Canis lupus CFB – C3/C5 convertase

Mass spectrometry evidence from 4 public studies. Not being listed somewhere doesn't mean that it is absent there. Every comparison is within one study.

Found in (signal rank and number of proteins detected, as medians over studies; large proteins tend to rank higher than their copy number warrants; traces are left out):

- blood plasma	#29 of 220 (1 study)
- cerebrospinal fluid	#67 of 1000 (1 study)
- mammary tumor	#330 of 2000 (1 study)

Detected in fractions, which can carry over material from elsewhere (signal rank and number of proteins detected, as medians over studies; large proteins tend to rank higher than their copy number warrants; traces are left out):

- blood serum, depleted of abundant proteins	#28 of 370 (1 study)
- cerebrospinal fluid, depleted of abundant proteins	#50 of 1100 (1 study)
- cerebrospinal fluid, SEC fraction 5	#110 of 1200 (1 study)
- cerebrospinal fluid, extracellular vesicles	#160 of 1300 (1 study)
- cerebrospinal fluid, SEC fraction 4	#180 of 1100 (1 study)

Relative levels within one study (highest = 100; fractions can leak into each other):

- fractions of cerebrospinal fluid: depleted of abundant proteins 100, whole 64, SEC fraction 5 19, extracellular vesicles 16, down to SEC fraction 4 10

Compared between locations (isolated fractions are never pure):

- pooled cerebrospinal fluid from dogs; SEC fraction 3 (EV-enriched) vs intact CSF: 4.2× lower (n=3)